## BT_3728 5-amino-6-(5-phosphoribosylamino)uracil reductase (EC 1.1.1.193) (HTP reductase)] in Bacteroides thetaiotaomicron

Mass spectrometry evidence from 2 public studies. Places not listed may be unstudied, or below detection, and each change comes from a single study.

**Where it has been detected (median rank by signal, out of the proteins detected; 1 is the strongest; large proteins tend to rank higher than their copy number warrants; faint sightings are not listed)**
cultured cells (Bacteroides thetaiotaomicron with Agathobacter rectalis) [rank 1100 of 2000 (1 study)]
cultured cells [rank 1200 of 2100 (2 studies, 1100 to 1300)]

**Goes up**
rokA deletion in ppGpp0 background vs ppGpp0 alone [whole cells of Bacteroides thetaiotaomicron VPI-5482]: 1.8x (n=6)